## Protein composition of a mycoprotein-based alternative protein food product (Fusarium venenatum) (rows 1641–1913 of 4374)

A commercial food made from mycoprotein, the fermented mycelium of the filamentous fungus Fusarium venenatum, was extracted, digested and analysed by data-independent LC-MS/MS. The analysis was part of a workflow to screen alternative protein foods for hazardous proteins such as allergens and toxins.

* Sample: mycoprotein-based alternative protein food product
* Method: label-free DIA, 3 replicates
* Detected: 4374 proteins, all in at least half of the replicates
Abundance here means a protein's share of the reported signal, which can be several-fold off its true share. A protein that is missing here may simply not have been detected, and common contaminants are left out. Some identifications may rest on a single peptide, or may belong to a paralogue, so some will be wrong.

A0A2L2TIY1 (Acyltransferase MbtK/IucB-like conserved domain-containing protein): 52 ppm; A0A2L2T0R1 (HpcH/HpaI aldolase/citrate lyase domain-containing protein): 52 ppm; A0A2L2SW08 (Phosphorylcholine phosphatase): 52 ppm; A0A2L2TT64 (Ribosomal protein S18): 52 ppm; A0A2L2SZE9 (NADP-dependent oxidoreductase domain-containing protein): 52 ppm; A0A2L2TU22 (Exoribonuclease phosphorolytic domain-containing protein): 52 ppm; A0A2L2T325 (Myosin motor domain-containing protein): 52 ppm; A0A2L2T2U8 (Sulfotransferase domain-containing protein): 52 ppm; A0A2L2TKN4 (Cytochrome b mRNA-processing protein 4): 52 ppm; A0A2L2SUF1 (Protein CMS1): 52 ppm; A0A2L2TC59 (Tudor domain-containing protein): 52 ppm; A0A2L2T891 (60S ribosomal export protein NMD3): 52 ppm; A0A2L2SZR0 (3-oxoacyl-[acyl-carrier-protein] reductase): 52 ppm; A0A2L2T296 (GOLD domain-containing protein): 52 ppm; A0A2L2T2R2 (Protein kinase domain-containing protein): 52 ppm; A0A2L2SSM8 (Apple domain-containing protein): 52 ppm.
A0A2L2TT06 (GOLD domain-containing protein): 52 ppm; A0A2L2SWM2 (Ribosome quality control complex subunit 2): 51 ppm; A0A2L2T0J4 (RRM domain-containing protein): 51 ppm; A0A2L2T8S0 (Dolichyl-phosphate-mannose--protein mannosyltransferase): 51 ppm; A0A2L2TT04 (UBC core domain-containing protein): 51 ppm; A0A2L2TGJ4 (Translin): 51 ppm; A0A2L2TPG5 (TOG domain-containing protein): 51 ppm; A0A2L2U206 (Mmc1 C-terminal domain-containing protein): 51 ppm; A0A2L2TBE4 (Ubiquitin carboxyl-terminal hydrolase): 51 ppm; A0A2L2TFE4 (Uncharacterized protein): 51 ppm; A0A2L2SPH7 (Fibronectin type III-like domain-containing protein): 51 ppm; A0A2L2U1T5 (CBM-cenC domain-containing protein): 51 ppm; A0A2L2TVW4 (Aminoacyl-transfer RNA synthetases class-II family profile domain-containing protein): 51 ppm; A0A2L2U1N5 (NADH dehydrogenase [ubiquinone] 1 beta subcomplex subunit 8, mitochondrial): 51 ppm; A0A2L2TG17 (Choline kinase N-terminal domain-containing protein): 51 ppm; A0A2L2TSC5 (NADH dehydrogenase [ubiquinone] 1 alpha subcomplex assembly factor 3): 51 ppm.
A0A2L2SRD5 (Peroxisomal biogenesis factor 11): 51 ppm; A0A2L2TF80 (aminoacyl-tRNA hydrolase): 50 ppm; A0A2L2SWF1 (Pre-mRNA-splicing factor cef-1): 50 ppm; A0A2L2TSD3 (Glutathione S-transferase): 50 ppm; A0A2L2TA78 (Translocon Sec61/SecY plug domain-containing protein): 50 ppm; A0A2L2TYH4 (Glycosyltransferase family 8 protein): 50 ppm; A0A2L2T3R3 (Uncharacterized protein): 50 ppm; A0A2L2U259 (Aldose 1-epimerase): 50 ppm; A0A2L2TXT6 (Cytochrome c oxidase assembly protein COX20, mitochondrial): 50 ppm; A0A2L2T644 (BUB1 N-terminal domain-containing protein): 50 ppm; A0A2L2TEZ8 (Histone chaperone): 50 ppm; A0A2L2TSX1 (Bms1-type G domain-containing protein): 50 ppm; A0A2L2TLV1 (RRM domain-containing protein): 50 ppm; A0A2L2ST64 (DUF833 domain-containing protein): 50 ppm; A0A2L2TNM5 (Actin-like protein): 50 ppm; A0A2L2TP66 (Prefoldin beta subunit): 50 ppm.
A0A2L2TCI4 (Brix domain-containing protein): 50 ppm; A0A2L2TU89 (TENA_THI-4 domain-containing protein): 50 ppm; A0A2L2U398 (Phosphatidylethanolamine N-methyltransferase): 50 ppm; A0A2L2TAB0 (WD_REPEATS_REGION domain-containing protein): 50 ppm; A0A2L2TGP3 (t-SNARE coiled-coil homology domain-containing protein): 50 ppm; A0A2L2TNP2 (Amidohydrolase 3 domain-containing protein): 49 ppm; A0A2L2TME3 (Tyrosine--tRNA ligase): 49 ppm; A0A3A0BHC4 (Ribonuclease VapC): 49 ppm; A0A2L2T2L0 (Glycolipid 2-alpha-mannosyltransferase 1): 49 ppm; A0A2L2U2R3 (Enoyl reductase (ER) domain-containing protein): 49 ppm; A0A2L2TPR0 (DUF1279 domain-containing protein): 49 ppm; A0A2L2TLL7 (EDC4-like protein pdc1 beta-propeller domain-containing protein): 49 ppm; A0A2L2SVX7 (PH domain-containing protein): 49 ppm; A0A2L2U083 (RRM domain-containing protein): 49 ppm; A0A2L2TVE2 (Autophagy-related protein 6): 49 ppm; A0A2L2SSQ3 (WD_REPEATS_REGION domain-containing protein): 49 ppm.
A0A2L2TPD0 (Caffeine-induced death protein 2): 49 ppm; A0A2L2U073 (U1 small nuclear ribonucleoprotein C): 49 ppm; A0A2L2SP07 (6-phosphofructo-2-kinase domain-containing protein): 49 ppm; A0A2L2TPK6 (DNA-directed RNA polymerase I, II, and III subunit RPABC4): 49 ppm; A0A2L2TQP1 (CBM-cenC domain-containing protein): 49 ppm; A0A2L2T4Y2 (Prephenate dehydrogenase): 49 ppm; PSD2 (Phosphatidylserine decarboxylase proenzyme 2): 48 ppm; A0A2L2SV57 (Aspartokinase): 48 ppm; A0A2L2TL33 (Ferrochelatase): 48 ppm; A0A2L2TP79 (RPEL repeat protein): 48 ppm; A0A2L2TUT4 (Glycoside hydrolase family 31 N-terminal domain-containing protein): 48 ppm; A0A2L2TEY1 (ATP synthase F1 subunit epsilon): 48 ppm; A0A2L2TEU0 (GFO_IDH_MocA domain-containing protein): 48 ppm; A0A2L2SNB3 (Ubiquitinyl hydrolase 1): 48 ppm; A0A2L2TY25 (EKC/KEOPS complex subunit BUD32): 48 ppm; A0A2L2STY6 (Insulysin): 48 ppm.
A0A2L2TBZ4 (BRO1 domain-containing protein): 48 ppm; A0A2L2T822 (Transcriptional activator HAP2): 48 ppm; A0A2L2TMR5 (Extracellular membrane protein CFEM domain-containing protein): 48 ppm; A0A2L2TGH7 (Dynamin-type G domain-containing protein): 48 ppm; A0A2L2T1E1 (FAD-binding PCMH-type domain-containing protein): 48 ppm; A0A2L2SV34 (RXT2_N domain-containing protein): 48 ppm; A0A2L2TF17 (SH3 domain-containing protein): 48 ppm; A0A2L2T2M4 (AMP-binding domain-containing protein): 47 ppm; A0A2L2TX06 (CobW/HypB/UreG nucleotide-binding domain-containing protein): 47 ppm; A0A2L2TPM7 (Uncharacterized protein): 47 ppm; A0A2L2SW93 (chitinase): 47 ppm; A0A2L2TAJ0 (TFIIS-type domain-containing protein): 47 ppm; A0A2L2TAX3 (J domain-containing protein): 47 ppm; A0A2L2TCW9 (Ribosomal protein L19): 47 ppm; UNG1 (Uracil-DNA glycosylase): 47 ppm; A0A2L2SXJ0 (Ornithine cyclodeaminase): 47 ppm.
A0A2L2TY31 (Flo11): 47 ppm; A0A2L2T4W8 (UBC core domain-containing protein): 47 ppm; A0A2L2TCN8 (NAD_binding_2 domain-containing protein): 47 ppm; A0A2L2T605 (Ribonuclease P protein subunit 3): 47 ppm; A0A2L2TFY3 (FACT complex subunit): 47 ppm; A0A2L2THK6 (Uncharacterized protein): 47 ppm; A0A2L2TX39 (WD_REPEATS_REGION domain-containing protein): 47 ppm; A0A2L2STQ9 (AMP-dependent synthetase/ligase domain-containing protein): 47 ppm; A0A2L2T8Y3 (PCI domain-containing protein): 47 ppm; A0A2L2TR47 (Protein MAK11): 46 ppm; A0A2L2TF87 (TAP42-like protein): 46 ppm; A0A2L2TLB6 (Acetyl-coenzyme A synthetase): 46 ppm; A0A2L2TI00 (Exonuclease domain-containing protein): 46 ppm; A0A2L2TF05 (TauD/TfdA-like domain-containing protein): 46 ppm; A0A2L2TB69 (CID domain-containing protein): 46 ppm; A0A2L2TP31 (Transcription factor RfeG): 46 ppm.
A0A2L2T5B8 (Survival protein SurE-like phosphatase/nucleotidase domain-containing protein): 46 ppm; A0A2L2TIL8 (K Homology domain-containing protein): 46 ppm; A0A2L2TM56 (Mannitol-1-phosphate 5-dehydrogenase): 46 ppm; A0A2L2TVN4 (histone deacetylase): 46 ppm; A0A2L2TEP3 (TauD domain-containing protein): 46 ppm; A0A2L2TKF4 (Ketoreductase domain-containing protein): 46 ppm; A0A2L2TFP1 (Uncharacterized protein): 46 ppm; A0A2L2T4J2 (CN hydrolase domain-containing protein): 46 ppm; A0A2L2T2A6 (Pre-mRNA-splicing factor ISY1): 46 ppm; A0A2L2T6F4 (Glutamine-dependent NAD(+) synthetase): 45 ppm; A0A2L2SR18 (SAC3/GANP/THP3 conserved domain-containing protein): 45 ppm; A0A2L2TAE9 (DJ-1/PfpI domain-containing protein): 45 ppm; A0A2L2TGN3 (M protein, serotype 2.1): 45 ppm; A0A2L2SRK7 (Inosine triphosphate pyrophosphatase): 45 ppm; A0A2L2TMW7 (R3H domain-containing protein): 45 ppm; A0A2L2TUX7 (Ubiquitin-activating enzyme E1-like): 45 ppm.
A0A2L2SRZ1 (Ubiquitin carboxyl-terminal hydrolase): 45 ppm; A0A2L2T6M4 (Large ribosomal subunit protein uL3m): 45 ppm; A0A2L2TBB3 (COX assembly mitochondrial protein): 45 ppm; A0A2L2TGT1 (Exoribonuclease phosphorolytic domain-containing protein): 45 ppm; A0A2L2SWD4 (Sulfhydryl oxidase): 45 ppm; A0A2L2TT81 (Rhodanese domain-containing protein): 45 ppm; A0A2L2SU37 (D-arabinono-1,4-lactone oxidase): 45 ppm; A0A2L2STB1 (Ubiquinol-cytochrome C reductase hinge domain-containing protein): 45 ppm; A0A2L2SWD1 (Peptidyl-prolyl cis-trans isomerase): 45 ppm; A0A2L2TCS4 (tRNA-splicing endonuclease subunit Sen15 domain-containing protein): 45 ppm; MCM7 (DNA replication licensing factor MCM7): 44 ppm; A0A2L2TF97 (Kri1-like C-terminal domain-containing protein): 44 ppm; A0A2L2TRV3 (Xaa-Pro aminopeptidase): 44 ppm; A0A2L2T1Q4 (Dienelactone hydrolase domain-containing protein): 44 ppm; A0A2L2TI89 (phospholipase D): 44 ppm; A0A2L2TFG3 (Uncharacterized protein): 44 ppm.
A0A2L2TMG9 (NAD(P)-binding domain-containing protein): 44 ppm; A0A2L2SR17 (Lipoyl synthase, mitochondrial): 44 ppm; A0A2L2THK0 (Translation machinery-associated protein 22): 44 ppm; A0A2L2T9K9 (Peptidase C14 caspase domain-containing protein): 44 ppm; A0A2L2TP49 (Protein phosphatase PP2A regulatory subunit B): 44 ppm; A0A2L2SQK1 (protein kinase C): 44 ppm; A0A2L2TQK0 (Small-subunit processome Utp12 domain-containing protein): 44 ppm; A0A2L2TMZ2 (AmmeMemoRadiSam system protein B): 44 ppm; A0A2L2TXT5 (Transcription elongation factor Spt6): 44 ppm; A0A2L2T8I9 (UBC core domain-containing protein): 44 ppm; A0A2L2T0Z7 (Ribosomal protein/NADH dehydrogenase domain-containing protein): 44 ppm; A0A2L2TNE9 (C2H2-type domain-containing protein): 44 ppm; A0A9D8BLK2 (Ribonuclease VapC): 44 ppm; A0A2L2THZ9 (Proteasome assembly chaperone 3): 44 ppm; A0A2L2T055 (phosphoserine phosphatase): 44 ppm; A0A2L2TGC5 (Deoxyribose-phosphate aldolase): 44 ppm.
A0A2L2TJK8 (Sphingolipid long chain base-responsive protein LSP1): 43 ppm; A0A2L2TF12 (6-phosphofructo-2-kinase domain-containing protein): 43 ppm; NAT10 (RNA cytidine acetyltransferase): 43 ppm; A0A2L2TGI5 (Mid2 domain-containing protein): 43 ppm; A0A2L2STS1 (NADH:ubiquinone oxidoreductase intermediate-associated protein 30 domain-containing protein): 43 ppm; A0A2L2TDX8 (AB hydrolase-1 domain-containing protein): 43 ppm; A0A2L2TP14 (Autophagy-related protein 3): 43 ppm; A0A2L2TF03 (FAD/NAD(P)-binding domain-containing protein): 43 ppm; A0A2L2TKS8 (Mitochondrial oxaloacetate transport protein): 43 ppm; A0A2L2TJF7 (Cytochrome c oxidase assembly protein CtaG/Cox11): 43 ppm; A0A2L2TUX1 (Gfo/Idh/MocA-like oxidoreductase N-terminal domain-containing protein): 43 ppm; A0A2L2U385 (Apple domain-containing protein): 43 ppm; A0A2L2TQ49 (L-xylulose reductase): 43 ppm; A0A2L2SNW9 (cAMP-dependent protein kinase): 43 ppm; A0A2L2SZY5 (Phosphomethylpyrimidine kinase): 43 ppm; A0A2L2T196 (WD_REPEATS_REGION domain-containing protein): 43 ppm.
A0A2L2TSA5 (Glycosidase): 43 ppm; A0A2L2STB0 (ATP-dependent RNA helicase DRS1): 43 ppm; A0A2L2T9P5 (WD_REPEATS_REGION domain-containing protein): 43 ppm; A0A2L2TMF3 (CS domain-containing protein): 42 ppm; A0A2L2THU6 (Uncharacterized protein): 42 ppm; A0A2L2TLK6 (Ras-related protein Rab7): 42 ppm; A0A2L2TI50 (PH domain-containing protein): 42 ppm; A0A2L2TYC9 (SnodProt1): 42 ppm; A0A2L2T8H8 (RRM domain-containing protein): 42 ppm; A0A2L2T7K9 (Exosome complex component N-terminal domain-containing protein): 42 ppm; A0A2L2TSJ9 (Nucleoporin POM33): 42 ppm; A0A2L2TBU3 (DUF2428 domain-containing protein): 42 ppm; A0A2L2STV6 (Roadblock/LAMTOR2 domain-containing protein): 42 ppm; A0A2L2T746 (Sorting nexin MVP1): 42 ppm; A0A2L2TLX2 (Ubiquitin carboxyl-terminal hydrolase): 42 ppm; A0A2L2TBK1 (Ribosomal RNA-processing protein 12-like conserved domain-containing protein): 42 ppm.
A0A2L2TD23 (MIF4G domain-containing protein): 42 ppm; A0A2L2TK13 (Vta1 domain-containing protein): 42 ppm; A0A2L2TGE1 (Uncharacterized protein): 42 ppm; A0A2L2STW0 (Thioesterase domain-containing protein): 42 ppm; A0A2L2TMB1 (CAAX prenyl protease): 42 ppm; A0A2L2SRA1 (WD_REPEATS_REGION domain-containing protein): 42 ppm; A0A2L2T8Q5 (DNA replication licensing factor MCM6): 42 ppm; A0A2L2T432 (Ysc84 actin-binding domain-containing protein): 42 ppm; A0A2L2TMI9 (Helicase ATP-binding domain-containing protein): 42 ppm; A0A2L2TQJ9 (IEC3 subunit of the Ino80 complex, chromatin re-modelling-domain-containing protein): 42 ppm; A0A2L2TKK3 (Nuclear cap-binding protein subunit 2): 41 ppm; A0A2L2TNT3 (Peroxin 11C): 41 ppm; A0A2L2TW78 (WH2 domain-containing protein): 41 ppm; A0A2L2TH98 (J domain-containing protein): 41 ppm; A0A2L2TSP6 (Tubulin-specific chaperone A): 41 ppm; A0A2L2SQT1 (Pre-mRNA-splicing factor rse1): 41 ppm.
ADK2 (GTP:AMP phosphotransferase, mitochondrial): 41 ppm; A0A2L2T9Q2 (Alanyl-transfer RNA synthetases family profile domain-containing protein): 41 ppm; A0A2L2STC7 (BHLH domain-containing protein): 41 ppm; A0A2L2SW39 (WH1 domain-containing protein): 41 ppm; A0A2L2T939 (SesA domain-containing protein): 41 ppm; A0A2L2T594 (DNA-directed RNA polymerase subunit): 41 ppm; A0A2L2TWN8 (AAA+ ATPase domain-containing protein): 41 ppm; A0A2L2SQ66 (Mitochondrial carrier): 41 ppm; A0A2L2T2B3 (SMP domain-containing protein): 41 ppm; A0A2L2U3X6 (B box-type domain-containing protein): 41 ppm; A0A2L2SNY7 (TRUD domain-containing protein): 41 ppm; A0A2L2TSP4 (Enoyl-CoA hydratase): 41 ppm; A0A2L2TE67 (Tryptophan synthase beta chain-like PALP domain-containing protein): 41 ppm; A0A2L2TW26 (Bifunctional cytochrome P450/NADPH--P450 reductase): 41 ppm; A0A2L2T5M0 (Methylenetetrahydrofolate reductase (NAD(P)H)): 41 ppm; A0A2L2TI87 (Uricase): 40 ppm.
A0A2L2TWK0 (U2 small nuclear ribonucleoprotein A'): 40 ppm; A0A2L2T2S4 (Nuclear protein localization protein 4): 40 ppm; A0A2L2TS19 (tryptophan--tRNA ligase): 40 ppm; A0A2L2TUS7 (tRNA (adenine(58)-N(1))-methyltransferase catalytic subunit TRM61): 40 ppm; A0A2L2T6G0 (Serine/threonine-protein phosphatase): 40 ppm; A0A2L2T8M7 (Uncharacterized protein): 40 ppm; A0A2L2TJK5 (Altered inheritance of mitochondria protein 21): 40 ppm; A0A2L2T4C3 (Enoyl reductase (ER) domain-containing protein): 40 ppm; A0A2L2TT34 (Protein phosphatase 4 core regulatory subunit R2): 40 ppm; EFM6 (Protein-lysine N-methyltransferase EFM6): 40 ppm; TRM5 (tRNA (guanine(37)-N1)-methyltransferase): 40 ppm; A0A2L2T426 (Protein kinase domain-containing protein): 40 ppm; A0A2L2TG37 (Actin-like protein arp5): 40 ppm; A0A2L2TSA9 (Nucleolar protein 16): 40 ppm; A0A2L2TH28 (UBX domain-containing protein): 40 ppm; A0A2L2T641 (Holocytochrome c-type synthase): 40 ppm.
A0A2L2T0W9 (DNA helicase): 40 ppm; A0A2L2TDH5 (TatD DNase): 40 ppm; A0A2L2SRB5 (3-methyl-2-oxobutanoate hydroxymethyltransferase): 40 ppm; A0A2L2TB39 (4-hydroxy-2-oxoglutarate aldolase, mitochondrial): 40 ppm; A0A2L2TTJ2 (J domain-containing protein): 40 ppm; A0A2L2TSH6 (Nucleolar protein 12): 40 ppm; A0A2L2TPW7 (GS catalytic domain-containing protein): 40 ppm; A0A2L2ST66 (Transcription factor hoxa13): 40 ppm; A0A2L2TKC7 (HECT-type E3 ubiquitin transferase): 40 ppm; A0A2L2THY3 (Uncharacterized protein): 40 ppm; A0A2L2TNA0 (Uncharacterized protein): 40 ppm; A0A2L2TFZ2 (DNA primase): 40 ppm; A0A2L2T0J2 (Mitochondrial carrier protein PET8): 40 ppm; A0A2L2T329 (BolA domain-containing protein): 40 ppm; A0A2L2SXQ5 (AMP-binding domain-containing protein): 39 ppm; A0A2L2T5P9 (3-beta hydroxysteroid dehydrogenase/isomerase domain-containing protein): 39 ppm.
A0A2L2TMS9 (trimethyllysine dioxygenase): 39 ppm; A0A2L2TKJ7 (Transcription factor CBF/NF-Y/archaeal histone domain-containing protein): 39 ppm; A0A2L2TGI6 (Nucleoporin NUP37): 39 ppm; A0A2L2TDZ5 (RRM domain-containing protein): 39 ppm; A0A2L2TNN8 (BSD domain-containing protein): 39 ppm; A0A2L2TSF1 (Pantoate--beta-alanine ligase): 39 ppm; A0A2L2SWS1 (Dolichyl-phosphate-mannose--protein mannosyltransferase): 39 ppm; A0A2L2TL50 (Apopolysialoglycoprotein): 39 ppm; A0A2L2SUY4 (Uncharacterized protein): 39 ppm; A0A2L2TIG4 (AP complex subunit beta): 39 ppm; A0A2L2TM17 (RRM domain-containing protein): 39 ppm; A0A2L2SZL9 (Uncharacterized protein): 39 ppm; BNA1 (3-hydroxyanthranilate 3,4-dioxygenase): 39 ppm; A0A2L2TZP3 (Bulb-type lectin domain-containing protein): 39 ppm; A0A2L2SPG9 (ANK_REP_REGION domain-containing protein): 39 ppm; A0A2L2THY4 (Thioredoxin domain-containing protein): 39 ppm.
A0A2L2TD85 (Uncharacterized protein): 39 ppm.